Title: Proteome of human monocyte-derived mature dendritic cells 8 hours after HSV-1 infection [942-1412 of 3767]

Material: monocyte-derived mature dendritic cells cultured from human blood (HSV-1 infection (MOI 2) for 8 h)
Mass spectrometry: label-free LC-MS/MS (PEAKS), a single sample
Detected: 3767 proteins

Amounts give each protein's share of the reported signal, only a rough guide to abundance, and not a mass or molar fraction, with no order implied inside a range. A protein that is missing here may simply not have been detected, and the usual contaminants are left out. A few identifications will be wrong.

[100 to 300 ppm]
ABCF3 ATP-binding cassette sub-family F member 3 [Q9NUQ8]
ABRACL Costars family protein ABRACL [Q9P1F3]
ACAA1 3-ketoacyl-CoA thiolase, peroxisomal [P09110]
ACADM Medium-chain specific acyl-CoA dehydrogenase, mitochondrial [P11310]
ACOT7 Cytosolic acyl coenzyme A thioester hydrolase [O00154]
ACOX1 Peroxisomal acyl-coenzyme A oxidase 1 [Q15067]
ACSL3 Fatty acid CoA ligase Acsl3 [O95573]
ACSL4 Long-chain-fatty-acid--CoA ligase 4 [O60488]
ACTN1 Alpha-actinin-1 [P12814]
ACTR1B Beta-centractin [P42025]
ADGRE5 Adhesion G protein-coupled receptor E5 [P48960]
ADRM1 Proteasomal ubiquitin receptor ADRM1 [Q16186]
ADSS2 Adenylosuccinate synthetase isozyme 2 [P30520]
ALDH3A2 Aldehyde dehydrogenase family 3 member A2 [P51648]
AMPD2 AMP deaminase 2 [Q01433]
ANKFY1 Rabankyrin-5 [Q9P2R3]
ANP32E Acidic leucine-rich nuclear phosphoprotein 32 family member E [Q9BTT0]
AP2A2 AP-2 complex subunit alpha-2 [O94973]
AP3D1 AP-3 complex subunit delta-1 [O14617]
APBB1IP Amyloid beta A4 precursor protein-binding family B member 1-interacting protein [Q7Z5R6]
ARF6 ADP-ribosylation factor 6 [P62330]
ARHGEF1 Rho guanine nucleotide exchange factor 1 [M0QZR4]
ARPP19 cAMP-regulated phosphoprotein 19 [H3BMD8]
ARRB2 Beta-arrestin-2 [P32121]
ASMTL Probable bifunctional dTTP/UTP pyrophosphatase/methyltransferase protein [O95671]
ATP13A1 Endoplasmic reticulum transmembrane helix translocase [Q9HD20]
ATP1B3 Sodium/potassium-transporting ATPase subunit beta-3 [P54709]
ATP5F1D ATP synthase F(1) complex subunit delta, mitochondrial [P30049]
ATP6V1D V-type proton ATPase subunit D [Q9Y5K8]
ATP6V1F V-type proton ATPase subunit F [Q16864]
BTF3L4 Transcription factor BTF3 homolog 4 [Q96K17]
C17orf49 Chromosome 17 open reading frame 49 [F8W038]
C4BPA C4b-binding protein alpha chain [P04003]
CAPRIN1 Caprin-1 [Q14444]
CARM1 Histone-arginine methyltransferase CARM1 [Q86X55]
CASP7 Caspase-7 [P55210]
CBR3 Carbonyl reductase [NADPH] 3 [O75828]
CBX3 Chromobox protein homolog 3 [Q13185]
CCAR2 Cell cycle and apoptosis regulator protein 2 [Q8N163]
CCT3 T-complex protein 1 subunit gamma [P49368]
CCT7 T-complex protein 1 subunit eta [Q99832]
CD276 CD276 antigen [Q5ZPR3]
CD58 CD58 antigen (Lymphocyte function-associated antigen 3) isoform CRA_c [B1AMW1]
CD81 Tetraspanin [A6NMH8]
CDC42SE2 CDC42 small effector protein 2 [Q9NRR3]
CDKN2AIP CDKN2A-interacting protein [Q9NXV6]
CDV3 Protein CDV3 homolog [Q9UKY7]
CHMP5 Charged multivesicular body protein 5 [Q9NZZ3]
CHORDC1 Cysteine and histidine-rich domain-containing protein 1 [Q9UHD1]
CIAO1 Probable cytosolic iron-sulfur protein assembly protein CIAO1 [O76071]
CISD2 CDGSH iron-sulfur domain-containing protein 2 [Q8N5K1]
CLINT1 Clathrin interactor 1 [Q14677]
CLTB Clathrin light chain B [P09497]
COLGALT1 Procollagen galactosyltransferase 1 [Q8NBJ5]
COPS2 COP9 signalosome complex subunit 2 [B4DIH5]
COPS3 COP9 signalosome complex subunit 3 [Q9UNS2]
COX5A Cytochrome c oxidase subunit 5A mitochondrial [H3BNX8]
CPNE1 Copine-1 [F2Z2V0]
CPNE3 Copine-3 [O75131]
CPPED1 Serine/threonine-protein phosphatase CPPED1 [Q9BRF8]
CPVL Probable serine carboxypeptidase CPVL [Q9H3G5]
CRKL Crk-like protein [P46109]
CSDE1 Cold shock domain-containing protein E1 [O75534]
CSE1L Exportin-2 [P55060]
CSF2RA Granulocyte-macrophage colony-stimulating factor receptor subunit alpha [P15509]
CSNK2A1 Casein kinase II subunit alpha [P68400]
CSNK2B Casein kinase II subunit beta [Q5SRQ6]
CSRP1 Cysteine and glycine-rich protein 1 [P21291]
CTSC Dipeptidyl peptidase 1 [P53634]
CTSH Pro-cathepsin H [A0A087X0D5]
CYC1 Cytochrome c1, heme protein, mitochondrial [P08574]
CYFIP1 Cytoplasmic FMR1-interacting protein 1 [Q7L576]
CZIB CXXC motif containing zinc binding protein [Q9NWV4]
DCXR L-xylulose reductase [J3QS36]
DDAH2 Putative hydrolase DDAH2 [O95865]
DDB1 DNA damage-binding protein 1 [Q16531]
DDX1 ATP-dependent RNA helicase DDX1 [A0A087X2G1]
DDX23 Probable ATP-dependent RNA helicase DDX23 [Q9BUQ8]
DDX39B Spliceosome RNA helicase DDX39B [Q13838]
DDX5 Probable ATP-dependent RNA helicase DDX5 [J3KTA4]
DHCR24 Delta(24)-sterol reductase [Q15392]
DHX15 ATP-dependent RNA helicase DHX15 [O43143]
DNAJB6 DnaJ homolog subfamily B member 6 [O75190]
DOCK2 Dedicator of cytokinesis protein 2 [Q92608]
DPP7 Dipeptidyl peptidase 2 [Q9UHL4]
DSTN Destrin [P60981]
DUSP3 Dual specificity protein phosphatase 3 [P51452]
ECI1 Enoyl-CoA delta isomerase 1, mitochondrial [P42126]
EHBP1L1 EH domain-binding protein 1-like protein 1 [Q8N3D4]
EIF2S3 Eukaryotic translation initiation factor 2 subunit 3 [P41091]
EIF3B Eukaryotic translation initiation factor 3 subunit B [P55884]
EIF3G Eukaryotic translation initiation factor 3 subunit G [O75821]
EIF3K Eukaryotic translation initiation factor 3 subunit K [Q9UBQ5]
EIF4A2 Eukaryotic initiation factor 4A-II [Q14240]
EIF4G2 Eukaryotic translation initiation factor 4 gamma 2 [D3DQV9]
EIF5B Eukaryotic translation initiation factor 5B [A0A087WUT6]
ELMO1 Engulfment and cell motility protein 1 [Q92556]
EPS15 Epidermal growth factor receptor substrate 15 [P42566]
ERGIC1 Endoplasmic reticulum-Golgi intermediate compartment protein 1 [Q969X5]
ERLIN2 Erlin-2 [E5RHW4]
EVI2B Protein EVI2B [P34910]
F11R Junctional adhesion molecule A [Q9Y624]
F8W031 DUF3456 domain-containing protein
FAF2 FAS-associated factor 2 [Q96CS3]
FAU Ubiquitin-like FUBI-ribosomal protein eS30 fusion protein [P62861]
FDFT1 Squalene synthase [P37268]
FKBP4 Peptidyl-prolyl cis-trans isomerase FKBP4 [Q02790]
FKBP5 Peptidyl-prolyl cis-trans isomerase FKBP5 [Q13451]
FMNL1 Formin-like protein 1 [O95466]
FUBP1 Far upstream element-binding protein 1 [Q96AE4]
FUBP3 Far upstream element-binding protein 3 [Q96I24]
GALK1 Galactokinase [P51570]
GART Trifunctional purine biosynthetic protein adenosine-3 [P22102]
GCN1 Stalled ribosome sensor GCN1 [Q92616]
GGCT Gamma-glutamylcyclotransferase [O75223]
gH Envelope glycoprotein H [P06477] from Human herpesvirus 1
GIMAP4 GTPase IMAP family member 4 [Q9NUV9]
GK Glycerol kinase [P32189]
GMIP GEM-interacting protein [Q9P107]
GORASP2 Golgi reassembly-stacking protein 2 [Q9H8Y8]
GOT1 Aspartate aminotransferase, cytoplasmic [P17174]
GPX4 Glutathione peroxidase [A0A087X2I2]
GSS Glutathione synthetase [P48637]
H1-0 Histone H1.0 [P07305]
H1-10 Histone H1.10 [Q92522]
HADH Hydroxyacyl-coenzyme A dehydrogenase, mitochondrial [Q16836]
HCK Tyrosine-protein kinase [J3KPD6]
HDAC2 Histone deacetylase 2 [Q92769]
HDLBP High density lipoprotein binding protein (Vigilin) isoform CRA_a [A0A024R4E5]
HIBADH 3-hydroxyisobutyrate dehydrogenase, mitochondrial [P31937]
HINT2 Adenosine 5'-monophosphoramidase HINT2 [Q9BX68]
HMGCL Hydroxymethylglutaryl-CoA lyase, mitochondrial [P35914]
HMOX1 Heme oxygenase 1 [P09601]
HMOX2 Heme oxygenase 2 [A0A087WT44]
HN1L Hematological and neurological-expressed 1-like protein [A6NGP5]
HNRNPH3 Heterogeneous nuclear ribonucleoprotein H3 [P31942]
HNRNPL Heterogeneous nuclear ribonucleoprotein L [P14866]
HSD17B10 3-hydroxyacyl-CoA dehydrogenase type-2 [Q99714]
HTATIP2 Oxidoreductase HTATIP2 [E9PI87]
IARS Isoleucine--tRNA ligase cytoplasmic [J3KR24]
IDH3B Isocitrate dehydrogenase [NAD] subunit beta, mitochondrial [O43837]
IER3IP1 Immediate early response 3-interacting protein 1 [Q9Y5U9]
IKBKG NF-kappa-B essential modulator [Q9Y6K9]
IL16 Pro-interleukin-16 [Q14005]
IMPDH1 Inosine-5'-monophosphate dehydrogenase [C9J381]
INF2 Inverted formin-2 [Q27J81]
INPP5D Phosphatidylinositol 3,4,5-trisphosphate 5-phosphatase 1 [Q92835]
ISOC1 Isochorismatase domain-containing protein 1 [Q96CN7]
IST1 IST1 homolog [P53990]
ITGA5 Integrin alpha-5 [P08648]
ITGB1 Integrin beta-1 [P05556]
ITPK1 Inositol-tetrakisphosphate 1-kinase [Q13572]
KIAA1671 Uncharacterized protein KIAA1671 [Q9BY89]
KIF13B Kinesin-like protein KIF13B [Q9NQT8]
LAMTOR2 Ragulator complex protein LAMTOR2 [Q9Y2Q5]
LAMTOR5 Ragulator complex protein LAMTOR5 [E9PLX3]
LARS1 Leucine--tRNA ligase, cytoplasmic [Q9P2J5]
LBR Delta(14)-sterol reductase LBR [Q14739]
LETM1 Mitochondrial proton/calcium exchanger protein [O95202]
LIMS1 LIM and senescent cell antigen-like-containing domain protein 1 [P48059]
LMNB2 Lamin-B2 [Q03252]
LONP1 Lon protease homolog, mitochondrial [P36776]
LPP Lipoma-preferred partner [Q93052]
LRPPRC Leucine-rich PPR motif-containing protein, mitochondrial [P42704]
LRRC47 Leucine-rich repeat-containing protein 47 [Q8N1G4]
MAP1S Microtubule-associated protein 1S [Q66K74]
MAPKAPK3 MAP kinase-activated protein kinase 3 [Q16644]
MESD LRP chaperone MESD [Q14696]
MINK1 Misshapen-like kinase 1 [Q8N4C8]
MOGS Mannosyl-oligosaccharide glucosidase [Q13724]
MYO18A Unconventional myosin-XVIIIa [A0A0D9SFK2]
MYO1C Unconventional myosin-Ic [F5H6E2]
NADSYN1 Glutamine-dependent NAD(+) synthetase [Q6IA69]
NCKAP1L Nck-associated protein 1-like [P55160]
NDUFA5 NADH dehydrogenase [ubiquinone] 1 alpha subcomplex subunit 5 [H7BYD0]
NDUFS1 NADH-ubiquinone oxidoreductase 75 kDa subunit, mitochondrial [P28331]
NEK9 Serine/threonine-protein kinase Nek9 [Q8TD19]
NIPSNAP2 Protein NipSnap homolog 2 [O75323]
NMT1 Glycylpeptide N-tetradecanoyltransferase 1 [P30419]
NNT NAD(P) transhydrogenase, mitochondrial [Q13423]
NPLOC4 Nuclear protein localization protein 4 homolog [Q8TAT6]
NRBP1 Nuclear receptor-binding protein [Q9UHY1]
NSDHL Sterol-4-alpha-carboxylate 3-dehydrogenase, decarboxylating [Q15738]
NSUN2 RNA cytosine C(5)-methyltransferase NSUN2 [Q08J23]
NUDC Nuclear migration protein nudC [Q9Y266]
NUDT21 Cleavage and polyadenylation specificity factor subunit 5 [O43809]
NUP107 Nuclear pore complex protein Nup107 [P57740]
NUP133 Nuclear pore complex protein Nup133 [Q8WUM0]
OLA1 Obg-like ATPase 1 [J3KQ32]
PABPN1 Polyadenylate-binding protein 2 [Q86U42]
PARVG Gamma-parvin [Q9HBI0]
PBX2 Pre-B-cell leukemia transcription factor 2 [P40425]
PCMT1 Protein-L-isoaspartate O-methyltransferase [A0A0A0MRJ6]
PDCD10 Programmed cell death protein 10 [Q9BUL8]
PDCD5 Programmed cell death protein 5 [O14737]
PDLIM5 PDZ and LIM domain protein 5 [Q96HC4]
PDXDC1 Pyridoxal-dependent decarboxylase domain-containing protein 1 [Q6P996]
PGP Glycerol-3-phosphate phosphatase [A6NDG6]
PGRMC1 Membrane-associated progesterone receptor component 1 [O00264]
PHB1 Prohibitin 1 [P35232]
PHGDH D-3-phosphoglycerate dehydrogenase [O43175]
PICALM Phosphatidylinositol-binding clathrin assembly protein [Q13492]
PIN1 Peptidyl-prolyl cis-trans isomerase NIMA-interacting 1 [Q13526]
PLAUR Urokinase plasminogen activator surface receptor [Q03405]
PLCB2 1-phosphatidylinositol 4,5-bisphosphate phosphodiesterase beta-2 [Q00722]
PLCG2 1-phosphatidylinositol 4,5-bisphosphate phosphodiesterase gamma-2 [P16885]
PLEKHO2 Pleckstrin homology domain-containing family O member 2 [Q8TD55]
PLXNB2 Plexin-B2 [O15031]
PMPCA Mitochondrial-processing peptidase subunit alpha [Q10713]
PPA2 Inorganic pyrophosphatase 2, mitochondrial [Q9H2U2]
PPCS Phosphopantothenate--cysteine ligase [Q9HAB8]
PPM1A Protein phosphatase 1A [P35813]
PPM1F Protein phosphatase 1F [P49593]
PPP1R12A Protein phosphatase 1 regulatory subunit 12A [O14974]
PPP1R2 Protein phosphatase inhibitor 2 [E7EMN6]
PPP4R3A Serine/threonine-protein phosphatase 4 regulatory subunit 3A [Q6IN85]
PRDX2 Peroxiredoxin-2 [P32119]
PRKACA cAMP-dependent protein kinase catalytic subunit alpha [P17612]
PRPF8 Pre-mRNA-processing-splicing factor 8 [Q6P2Q9]
PSAT1 Phosphoserine aminotransferase [Q9Y617]
PSMB6 Proteasome subunit beta type-6 [P28072]
PSMD10 26S proteasome non-ATPase regulatory subunit 10 [O75832]
PSMD8 26S proteasome non-ATPase regulatory subunit 8 [R4GMR5]
PSMD9 26S proteasome non-ATPase regulatory subunit 9 [J3KN29]
PSPC1 Paraspeckle component 1 [Q8WXF1]
PTBP3 Polypyrimidine tract-binding protein 3 [O95758]
PTGES2 Prostaglandin E synthase 2 [Q9H7Z7]
PTPA Serine/threonine-protein phosphatase 2A activator [Q15257]
PVR Poliovirus receptor [A0A0A0MSA9]
PYGL Glycogen phosphorylase, liver form [P06737]
RAB21 Ras-related protein Rab-21 [Q9UL25]
RAB7B Ras-related protein Rab-7b [Q96AH8]
RALB Ras-related protein Ral-B [P11234]
RANGAP1 Ran GTPase-activating protein 1 [P46060]
RAP2B Ras-related protein Rap-2b [P61225]
RBBP4 Histone-binding protein RBBP4 [Q09028]
RBM14 RNA-binding protein 14 [Q96PK6]
RBM8A RNA-binding protein 8A [Q9Y5S9]
RCC2 Protein RCC2 [Q9P258]
RCSD1 CapZ-interacting protein [Q6JBY9]
RDH11 Retinol dehydrogenase 11 [Q8TC12]
RECQL ATP-dependent DNA helicase Q1 [P46063]
RELB Transcription factor RelB [Q01201]
RHOC Rho-related GTP-binding protein RhoC [Q5JR08]
RHOF Rho-related GTP-binding protein RhoF [Q9HBH0]
RNF213 E3 ubiquitin-protein ligase RNF213 [A0A0A0MTC1]
RO60 RNA-binding protein RO60 [P10155]
RP2 Protein XRP2 [O75695]
RPA2 Replication protein A 32 kDa subunit [P15927]
RPAP3 RNA polymerase II-associated protein 3 [Q9H6T3]
RPL15 Ribosomal protein L15 [E7EQV9]
RPL23 Large ribosomal subunit protein uL14 [P62829]
RPL37A Large ribosomal subunit protein eL43 [P61513]
RPS12 Small ribosomal subunit protein eS12 [P25398]
RPS15 40S ribosomal protein S15 [K7EM56]
RPS23 Small ribosomal subunit protein uS12 [P62266]
RPS26 Small ribosomal subunit protein eS26 [P62854]
RPS6KA1 Ribosomal protein S6 kinase [E9PGT3]
RPS6KA3 Ribosomal protein S6 kinase alpha-3 [P51812]
RUFY1 RUN and FYVE domain-containing protein 1 [Q96T51]
RUVBL1 RuvB-like 1 [Q9Y265]
SAR1A Small COPII coat GTPase SAR1A [Q9NR31]
SASH3 SAM and SH3 domain-containing protein 3 [O75995]
SCAMP3 Secretory carrier-associated membrane protein 3 [O14828]
SCFD1 Sec1 family domain-containing protein 1 [Q8WVM8]
SCPEP1 Retinoid-inducible serine carboxypeptidase [Q9HB40]
SDHB Succinate dehydrogenase [ubiquinone] iron-sulfur subunit, mitochondrial [P21912]
SEC11A Signal peptidase complex catalytic subunit SEC11 [H0YNG3]
SEC13 Protein SEC13 homolog [A0A0C4DFR6]
SEC23A Protein transport protein Sec23A [F5H365]
SEC24C Protein transport protein Sec24C [P53992]
SEC24D Protein transport protein Sec24D [O94855]
SERPINB2 Plasminogen activator inhibitor 2 [P05120]
SERPINB8 Serpin B8 [P50452]
SF1 Splicing factor 1 [Q15637]
SF3A1 Splicing factor 3A subunit 1 [Q15459]
SF3A3 Splicing factor 3A subunit 3 [Q12874]
SF3B3 Splicing factor 3B subunit 3 [Q15393]
SGTA Small glutamine-rich tetratricopeptide repeat-containing protein alpha [O43765]
SHTN1 Shootin-1 [A0MZ66]
SLC25A11 Mitochondrial 2-oxoglutarate/malate carrier protein [Q02978]
SLC3A2 4F2 cell-surface antigen heavy chain [F5GZS6]
SMAP Small acidic protein [O00193]
SMS Spermine synthase [P52788]
SNRNP70 U1 small nuclear ribonucleoprotein 70 kDa [P08621]
SNU13 NHP2-like protein 1 [P55769]
SNX1 Sorting nexin-1 [Q13596]
SNX3 Sorting nexin-3 [O60493]
SPCS3 Signal peptidase complex subunit 3 [P61009]
SPG21 Maspardin [Q9NZD8]
SPINT1 Kunitz-type protease inhibitor 1 [O43278]
SRP68 Signal recognition particle subunit SRP68 [Q9UHB9]
SRP72 Signal recognition particle subunit SRP72 [O76094]
SRP9 Signal recognition particle 9 kDa protein [P49458]
SRSF7 Serine/arginine-rich-splicing factor 7 [A0A0B4J1Z1]
SSR4 Translocon-associated protein subunit delta [P51571]
STAT1 Signal transducer and activator of transcription 1-alpha/beta [P42224]
STAT6 Signal transducer and activator of transcription 6 [P42226]
STT3A Dolichyl-diphosphooligosaccharide--protein glycosyltransferase subunit STT3A [P46977]
STX12 Syntaxin-12 [Q86Y82]
STX7 Syntaxin-7 [O15400]
SUCLA2 Succinate--CoA ligase [ADP-forming] subunit beta, mitochondrial [Q9P2R7]
SUCLG2 Succinate--CoA ligase [GDP-forming] subunit beta, mitochondrial [Q96I99]
SYK Tyrosine-protein kinase SYK [P43405]
SYNCRIP Heterogeneous nuclear ribonucleoprotein Q [O60506]
SYPL1 Synaptophysin-like protein 1 [Q16563]
TARDBP TAR DNA-binding protein 43 [A0A087WX29]
THEMIS2 Protein THEMIS2 [Q5TEJ8]
TIMM13 Mitochondrial import inner membrane translocase subunit Tim13 [Q9Y5L4]
TM9SF2 Transmembrane 9 superfamily member 2 [Q99805]
TMCO1 Calcium load-activated calcium channel [Q9UM00]
TMED2 Transmembrane emp24 domain-containing protein 2 [Q15363]
TMED5 Transmembrane emp24 domain-containing protein 5 [Q9Y3A6]
TOLLIP Toll-interacting protein [Q9H0E2]
TOM1 Target of Myb1 membrane trafficking protein [O60784]
TOMM34 Mitochondrial import receptor subunit TOM34 [Q15785]
TPD52L2 Tumor protein D54 [O43399]
TPM3 Tropomyosin alpha-3 chain [P06753]
TRA2A Transformer-2 protein homolog alpha [Q13595]
TRAP1 Heat shock protein 75 kDa, mitochondrial [Q12931]
TRIM25 E3 ubiquitin/ISG15 ligase TRIM25 [Q14258]
TRMT6 tRNA (adenine(58)-N(1))-methyltransferase non-catalytic subunit TRM6 [Q9UJA5]
TXNL1 Thioredoxin-like protein 1 [K7ER96]
U2AF2 Splicing factor U2AF 65 kDa subunit [P26368]
UBA2 SUMO-activating enzyme subunit 2 [Q9UBT2]
UBA7 Ubiquitin-like modifier-activating enzyme 7 [P41226]
UBAP2L Ubiquitin-associated protein 2-like [Q14157]
UBE2I SUMO-conjugating enzyme [H3BQQ9]
UBE2K Ubiquitin-conjugating enzyme E2 K [P61086]
UBE2Z Ubiquitin-conjugating enzyme E2 Z [Q9H832]
UBE3C Ubiquitin-protein ligase E3C [Q15386]
UFD1 Ubiquitin recognition factor in ER-associated degradation protein 1 [Q92890]
UL14 Tegument protein UL14 [P04291] from Human herpesvirus 1
UPF1 Regulator of nonsense transcripts 1 [Q92900]
USP7 Ubiquitin carboxyl-terminal hydrolase 7 [Q93009]
VAMP3 Vesicle-associated membrane protein 3 [Q15836]
VAV2 Guanine nucleotide exchange factor VAV2 [P52735]
VPS4B Vacuolar protein sorting-associated protein 4B [O75351]
WASF2 Actin-binding protein WASF2 [Q9Y6W5]
XPO1 Exportin-1 [O14980]
XPO7 Exportin-7 [Q9UIA9]
ZCCHC8 Zinc finger CCHC domain-containing protein 8 [Q6NZY4]

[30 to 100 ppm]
ABCE1 ATP-binding cassette sub-family E member 1 [P61221]
ABHD12 Lysophosphatidylserine lipase ABHD12 [Q8N2K0]
ABHD14B Putative protein-lysine deacylase ABHD14B [Q96IU4]
ACSS2 Acetyl-coenzyme A synthetase, cytoplasmic [Q9NR19]
AGL Glycogen debranching enzyme [P35573]
ALDH16A1 Aldehyde dehydrogenase family 16 member A1 [Q8IZ83]
API5 Apoptosis inhibitor 5 [Q9BZZ5]
ASAP1 Arf-GAP with SH3 domain ANK repeat and PH domain-containing protein 1 [H0YBF7]
ATP2A1 Sarcoplasmic/endoplasmic reticulum calcium ATPase 1 [O14983]
ATXN2L Ataxin-2-like protein [Q8WWM7]
BRK1 Protein BRICK1 [Q8WUW1]
BUB3 Mitotic checkpoint protein BUB3 [J3QT28]
CAMK2D Calcium/calmodulin-dependent protein kinase (CaM kinase) II delta isoform CRA_e [D6R938]
CASP1 Caspase [G3V169]
CCDC47 PAT complex subunit CCDC47 [Q96A33]
CCL22 C-C motif chemokine 22 [O00626]
CD1B T-cell surface glycoprotein CD1b [P29016]
CHP1 Calcineurin B homologous protein 1 [Q99653]
COPS5 COP9 signalosome complex subunit 5 [Q92905]
CVC1 Capsid vertex component 1 [P10201] from Human herpesvirus 1
CYP27A1 Sterol 26-hydroxylase, mitochondrial [Q02318]
DCK Deoxycytidine kinase [P27707]
DDRGK1 DDRGK domain-containing protein 1 [Q96HY6]
DDX42 ATP-dependent RNA helicase DDX42 [Q86XP3]
DERA Deoxyribose-phosphate aldolase [Q9Y315]
DLGAP4 Disks large-associated protein 4 [Q9Y2H0]
DNAJA1 DnaJ homolog subfamily A member 1 [P31689]
DOK2 Docking protein 2 [O60496]
DPM1 Dolichol-phosphate mannosyltransferase subunit 1 [Q5QPK2]
DPP9 Dipeptidyl peptidase 9 [Q86TI2]
DYNLT1 Dynein light chain Tctex-type 1 [P63172]
EEF1D Elongation factor 1-delta [E9PRY8]
EFTUD2 116 kDa U5 small nuclear ribonucleoprotein component [Q15029]
EMD Emerin [P50402]
EPPK1 Epiplakin [P58107]
FTL Ferritin light chain [P02792]
G3BP2 Ras GTPase-activating protein-binding protein 2 [Q9UN86]
GBE1 1 4-alpha-glucan-branching enzyme [E9PGM4]
GCLC Glutamate--cysteine ligase catalytic subunit [P48506]
GMFG Glia maturation factor gamma [O60234]
GMPPB Mannose-1-phosphate guanylyltransferase catalytic subunit beta [Q9Y5P6]
GNAQ Guanine nucleotide-binding protein G(q) subunit alpha [P50148]
GNAS Guanine nucleotide-binding protein G(s) subunit alpha isoforms short [P63092]
GNB4 Guanine nucleotide-binding protein subunit beta-4 [Q9HAV0]
GNPDA1 Glucosamine-6-phosphate deaminase 1 [P46926]
GOLGA5 Golgin subfamily A member 5 [Q8TBA6]
GPNMB Transmembrane glycoprotein NMB [Q14956]
GRAMD1A Protein Aster-A [Q96CP6]
GTPBP1 GTP-binding protein 1 [O00178]
H0YHG0 DnaJ homolog subfamily C member 14
HBS1L HBS1-like protein [Q9Y450]
HELI DNA replication helicase [P10189] from Human herpesvirus 1
HSD17B7 3-keto-steroid reductase/17-beta-hydroxysteroid dehydrogenase 7 [P56937]
ILVBL 2-hydroxyacyl-CoA lyase 2 [A1L0T0]
IPO7 Importin-7 [O95373]
KCNAB2 Voltage-gated potassium channel subunit beta-2 [Q13303]
KLC1 Kinesin light chain 1 [G3V3H3]
LSM3 U6 snRNA-associated Sm-like protein LSm3 [P62310]
LYN Tyrosine-protein kinase Lyn [P07948]
MAGT1 Dolichyl-diphosphooligosaccharide--protein glycosyltransferase subunit MAGT1 [Q9H0U3]
MARCKSL1 MARCKS-related protein [P49006]
MCTS1 Malignant T-cell-amplified sequence 1 [Q9ULC4]
MPDU1 Mannose-P-dolichol utilization defect 1 protein [J3KT75]
NAPRT Nicotinate phosphoribosyltransferase [Q6XQN6]
NCSTN Nicastrin [Q92542]
NDUFA8 NADH dehydrogenase [ubiquinone] 1 alpha subcomplex subunit 8 [P51970]
NDUFA9 NADH dehydrogenase [ubiquinone] 1 alpha subcomplex subunit 9, mitochondrial [Q16795]
NDUFS3 NADH dehydrogenase [ubiquinone] iron-sulfur protein 3, mitochondrial [O75489]
NIPSNAP3A Protein NipSnap homolog 3A [Q9UFN0]
NOMO3 BOS complex subunit NOMO3 [P69849]
NR4A3 Nuclear receptor subfamily 4 group A member 3 [Q92570]
NUB1 NEDD8 ultimate buster 1 [H3BM14]
NUFIP2 FMR1-interacting protein NUFIP2 [Q7Z417]
OGFR Opioid growth factor receptor [Q9NZT2]
PACS1 Phosphofurin acidic cluster sorting protein 1 [Q6VY07]
PARP4 Protein mono-ADP-ribosyltransferase PARP4 [Q9UKK3]
PDCD6 Programmed cell death protein 6 [O75340]
PGM1 Phosphoglucomutase-1 [P36871]
PITPNA Phosphatidylinositol transfer protein alpha isoform [Q00169]
PLD3 5'-3' exonuclease PLD3 [Q8IV08]
PNPLA6 Patatin-like phospholipase domain-containing protein 6 [Q8IY17]
POR NADPH--cytochrome P450 reductase [P16435]
PPIF Peptidyl-prolyl cis-trans isomerase F, mitochondrial [P30405]
PPP1R14B Protein phosphatase 1 regulatory subunit 14B [Q96C90]
PPP1R9B Neurabin-2 [Q96SB3]
PPP6C Serine/threonine-protein phosphatase 6 catalytic subunit [O00743]
PRDX4 Peroxiredoxin-4 [Q13162]
PRKAR2A cAMP-dependent protein kinase type II-alpha regulatory subunit [P13861]
PRRC1 Protein PRRC1 [Q96M27]
PSMB10 Proteasome subunit beta type-10 [P40306]
PSMD5 26S proteasome non-ATPase regulatory subunit 5 [Q16401]
PTK2B Protein-tyrosine kinase 2-beta [Q14289]
QDPR Dihydropteridine reductase [P09417]
RAB11FIP1 Rab11 family-interacting protein 1 [Q6WKZ4]
RAB9A Ras-related protein Rab-9A [P51151]
RGS10 Regulator of G-protein signaling 10 [O43665]
RIPK2 Receptor-interacting serine/threonine-protein kinase 2 [O43353]
RPS27L Ribosomal protein eS27-like [Q71UM5]
SCIMP SLP adapter and CSK-interacting membrane protein [Q6UWF3]
SEL1L Protein sel-1 homolog 1 [Q9UBV2]
SERPINB10 Serpin B10 [P48595]
SH3KBP1 SH3 domain-containing kinase-binding protein 1 [Q5JPT2]
SLC44A1 Choline transporter-like protein 1 [Q8WWI5]
SMAP2 Stromal membrane-associated protein 2 [Q8WU79]
SNAPIN SNARE-associated protein Snapin [O95295]
SRRT Serrate RNA effector molecule homolog [Q9BXP5]
STAT3 Signal transducer and activator of transcription 3 [P40763]
STX4 Syntaxin-4 [Q12846]
SURF4 Surfeit locus protein 4 [O15260]
TBCA Tubulin-specific chaperone A [E5RHG6]
TCERG1 Transcription elongation regulator 1 [O14776]
TCIRG1 V-type proton ATPase 116 kDa subunit a 3 [Q13488]
TES Testin [Q9UGI8]
TM9SF4 Transmembrane 9 superfamily member [A0A0C4DFM1]
TMF1 TATA element modulatory factor [P82094]
TNFAIP8 Tumor necrosis factor alpha-induced protein 8 [O95379]
TTLL12 Tubulin--tyrosine ligase-like protein 12 [Q14166]
U2AF1 Splicing factor U2AF 35 kDa subunit [Q01081]
UAP1L1 UDP-N-acetylhexosamine pyrophosphorylase-like protein 1 [Q3KQV9]
UBA6 Ubiquitin-like modifier-activating enzyme 6 [A0AVT1]
UBE2D1 Ubiquitin-conjugating enzyme E2 D1 [A0A087WW00]
UBE2M NEDD8-conjugating enzyme Ubc12 [P61081]
UBQLN1 Ubiquilin-1 [Q9UMX0]
UBR4 E3 ubiquitin-protein ligase UBR4 [Q5T4S7]
UCHL3 Ubiquitin carboxyl-terminal hydrolase isozyme L3 [P15374]
UROD Uroporphyrinogen decarboxylase [P06132]
USP9X Ubiquitin carboxyl-terminal hydrolase 9X [Q93008]
VAC14 Protein VAC14 homolog [Q08AM6]
VTA1 Chromosome 6 open reading frame 55 isoform CRA_b [A0A087WY55]